Caenorhabditis elegans fgt-1 – Facilitated glucose transporter protein 1

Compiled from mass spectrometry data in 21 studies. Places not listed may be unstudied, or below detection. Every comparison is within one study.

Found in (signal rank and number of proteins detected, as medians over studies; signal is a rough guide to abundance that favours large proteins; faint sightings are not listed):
- L4 larva	rank 1100 of 6000 (1 study)
- dauer larva	rank 1200 of 3100 (1 study)
- whole body	rank 1600 of 5200 (6 studies, 800 to 2600)
- larva	rank 1400 of 3300 (1 study)
- whole animal	rank 2100 of 5000 (3 studies, 290 to 3000)
- intestine	rank 1400 of 2100 (1 study)
- whole organism	rank 2200 of 4800 (4 studies, 850 to 2400)
- young adult	rank 2400 of 5400 (1 study)
- gravid adult	rank 2300 of 3400 (1 study)

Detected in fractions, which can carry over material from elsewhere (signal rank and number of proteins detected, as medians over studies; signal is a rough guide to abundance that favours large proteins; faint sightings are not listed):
- L4 larva, mitochondria	rank 770 of 5900 (1 study)
- whole animal, insoluble fraction	rank 1200 of 3900 (1 study)

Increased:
- adult day 5 vs adult day 1, in single whole adult Caenorhabditis elegans worms: quantified only in Day 5 (n=11)

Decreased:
- added Hsp17 vs no added chaperone, in soluble fraction of lysate from non-synchronized hsp-17 deletion Caenorhabditis elegans heated at 37 °C: 1.6x (n=4)
- added Sip1 vs no added chaperone, in soluble fraction of lysate from non-synchronized hsp-17 deletion Caenorhabditis elegans heated at 37 °C: 1.7x (n=4)
- added Sip1 vs no added chaperone, in insoluble fraction of lysate from non-synchronized hsp-17 deletion Caenorhabditis elegans heated at 37 °C: 2.4x (n=4)
- day 5 vs day 1 of adulthood, wild type, in whole adult C. elegans worms: 1.8x (n=4)

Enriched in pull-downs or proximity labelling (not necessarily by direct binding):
- SUTU-7::TurboID pull-down in maco-1 mutant vs SEC-61.B TurboID control, in streptavidin pull-downs of biotinylated proteins from whole L4/young adult Caenorhabditis elegans MP3 strain: 3.1x (n=3)

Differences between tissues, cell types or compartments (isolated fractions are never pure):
- gonad vs intestine, single-worm tissue, in Caenorhabditis elegans: 4.7x lower (n=6)
- gonad vs intestine, tissue pooled from five worms, in Caenorhabditis elegans: 4.4x lower (n=4)